== Plasma extracellular vesicle proteins five days after versus before partial hepatectomy in human liver cancer patients without liver failure ==

Extracellular vesicles were pelleted by ultracentrifugation from the plasma of patients with hepatocellular carcinoma. Samples were taken before partial liver resection and five days afterwards from patients who recovered without liver failure. Major surgery triggers a systemic acute-phase response, which shifts how much of several liver-made plasma proteins the liver produces.

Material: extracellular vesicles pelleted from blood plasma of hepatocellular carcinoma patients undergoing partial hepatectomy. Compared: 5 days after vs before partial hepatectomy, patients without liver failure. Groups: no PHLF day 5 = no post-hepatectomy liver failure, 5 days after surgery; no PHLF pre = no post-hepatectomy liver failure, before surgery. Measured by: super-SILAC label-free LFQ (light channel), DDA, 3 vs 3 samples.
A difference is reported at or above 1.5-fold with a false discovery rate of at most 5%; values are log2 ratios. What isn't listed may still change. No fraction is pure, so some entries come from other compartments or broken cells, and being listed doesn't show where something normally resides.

Of 803 proteins tested, none was higher and 1 lower in “no PHLF day 5” than in “no PHLF pre”.

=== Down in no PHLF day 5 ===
TTR Transthyretin — -3.2, 3/3 agree

Transthyretin is a liver-made carrier of thyroxine and retinol-binding protein. It is a negative acute-phase protein, whose plasma level falls after surgery or inflammation, and the loss of liver mass adds to this. Vesicle pellets made this way carry co-sedimented plasma proteins, so the change may reflect plasma levels rather than vesicle cargo.